== prkab1b, 5'-AMP-activated protein kinase subunit beta-1b, Danio rerio [Q6NY31] ==

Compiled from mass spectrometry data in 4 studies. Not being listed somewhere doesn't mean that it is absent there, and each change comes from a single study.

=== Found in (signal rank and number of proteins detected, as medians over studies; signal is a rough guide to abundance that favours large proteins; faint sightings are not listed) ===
- ventricle — no. 2700 of 5000 (1 study)
- atrium — no. 2900 of 5300 (1 study)
- PAC2 cells — no. 3400 of 6400 (1 study)
- liver — no. 3600 of 5200 (1 study)
- larval trunk — no. 4300 of 6800 (1 study)